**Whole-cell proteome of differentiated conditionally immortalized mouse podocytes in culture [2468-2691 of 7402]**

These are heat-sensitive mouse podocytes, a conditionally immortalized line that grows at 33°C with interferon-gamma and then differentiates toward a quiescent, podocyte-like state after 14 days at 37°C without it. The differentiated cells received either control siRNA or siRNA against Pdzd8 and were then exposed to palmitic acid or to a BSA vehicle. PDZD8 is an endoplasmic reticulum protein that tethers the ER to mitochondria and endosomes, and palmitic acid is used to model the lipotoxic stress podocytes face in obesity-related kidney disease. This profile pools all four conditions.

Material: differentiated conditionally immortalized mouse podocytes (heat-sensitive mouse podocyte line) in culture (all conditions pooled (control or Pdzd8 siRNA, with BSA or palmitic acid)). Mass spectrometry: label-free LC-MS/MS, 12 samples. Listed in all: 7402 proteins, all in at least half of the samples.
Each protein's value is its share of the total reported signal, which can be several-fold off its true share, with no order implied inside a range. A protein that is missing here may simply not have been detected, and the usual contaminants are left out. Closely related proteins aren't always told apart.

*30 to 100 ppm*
  Abr
  Acot2
  Acsl4
  Afg2a
  Agpat4
  Akap1
  Akap8
  Aldh3b1
  Alg5
  Amotl2
  Anapc5
  Angpt4
  Apbb2
  Arfgef1
  Arhgef18
  Arl2
  Armc8
  Ash2l
  Ate1
  Atrn
  Atrx
  Auh
  Babam1
  Bcl2l13
  Bnip3l
  Cacna2d1
  Ccdc102a
  Ccdc25
  Ccdc43
  Ccz1
  Cd14
  Cdc42ep1
  Cdk11b
  Cdk4
  Cdk5
  Cfap418
  Clpb
  Coasy
  Cog3
  Cops7b
  Crnkl1
  Cstf2
  Cstf2t
  Ctnnbl1
  Cwc27
  Cyrib
  Czib
  Dab2ip
  Dap3
  Dapk1
  Dcps
  Dhrs4
  Dmxl1
  Dnajb12
  Dnajb6
  Dnajc7
  Dock9
  Eci2
  Edc3
  Efnb1
  Eif4e2
  Elp3
  Fads1
  Fam114a2
  Fam120c
  Fam83h
  Fbn1
  Fbxl18
  Fbxo22
  Fkbp7
  Fut8
  Gab1
  Gatd3
  Gfer
  Ggh
  Gpd1l
  Gpkow
  Gripap1
  Gtf2e1
  Gtf3c1
  Hars2
  Hectd3
  Hectd4
  Heg1
  Hexim1
  Hsd17b12
  Hsd17b8
  Hspbap1
  Idh3g
  Ift22
  IntS13
  Ints3
  Irf2bpl
  Isg15
  Itpr2
  Kdm1a
  Kdsr
  Kiaa0319l
  Kpna4
  Lcmt1
  Ldlrap1
  Lemd3
  Lgals3
  Ltbp1
  Lypla1
  Map4k3
  Mapk14
  Mapkapk2
  Masp1
  Mcu
  Meak7
  Mgmt
  Mios
  Naa10
  Ndufa9
  Ndufb9
  Ndufs8
  Necap1
  Nup43
  Nup85
  Oplah
  Pabpn1
  Papola
  Pard3
  Parp12
  Parp4
  Pax8
  Pcm1
  Pcolce
  Pdgfd
  Pdp1
  Pdxk
  Pef1
  Pex5
  Pfkfb2
  Pgghg
  Pip4p1
  Pitpnm1
  Pkp2
  Plau
  Plekhg3
  Plrg1
  Pnpla8
  Ppil1
  Ppp4r3a
  Ppwd1
  Prps2
  Prpsap1
  Prrc2b
  Psd3
  Pum2
  Qki
  Ranbp10
  Rap2b
  Rbm27
  Rbms2
  Rdh10
  Rhot1
  Rictor
  Riok3
  Rngtt
  Rpap3
  Rpn2
  Rps27l
  Rufy1
  Sbf1
  Scfd2
  Sema3f
  Serpine2
  Setd1a
  Sirpa
  Slain2
  Slc49a4
  Smarcb1
  Smarcc1
  Snrpd2
  Snx8
  St3gal2
  Stard13
  Strip1
  Strn4
  Sts
  Stx5
  Sugp1
  Supv3l1
  Tab1
  Tacstd2
  Taok3
  Tax1bp1
  Tdg
  Tjap1
  Tmed1
  Tmem63b
  Tnpo3
  Tra2a
  Trappc11
  Trappc9
  Trim32
  Trim33
  Trim47
  Trrap
  Tspan6
  Ttyh3
  Tubgcp3
  Tuft1
  Txndc15
  Ubac1
  Ubqln2
  Ubr2
  Ubr3
  Usp34
  Vamp7
  Vasn
  Vps28
  Wdr18
  Wdr33
  Wdr6
  Wdr81
  Wwtr1
  Xab2
  Zc3h11a
  Zc3h14
  Zswim8
  Zzef1